Sus scrofa HACD1, 3-hydroxyacyl-CoA dehydratase 1

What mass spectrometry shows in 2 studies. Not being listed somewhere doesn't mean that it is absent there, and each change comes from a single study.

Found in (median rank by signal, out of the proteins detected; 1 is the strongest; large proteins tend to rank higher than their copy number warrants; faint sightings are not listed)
longissimus dorsi muscle — rank 2100 of 5100 (1 study)
skeletal muscle — rank 2100 of 3000 (1 study)

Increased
6 months vs 0 months old, large-body Lijiang pigs, in longissimus dorsi muscle of large-body Lijiang pigs: 4.2x (n=3)
6 months vs 0 months old, small-body Lijiang pigs, in longissimus dorsi muscle of small-body Lijiang pigs: 3.7x (n=3)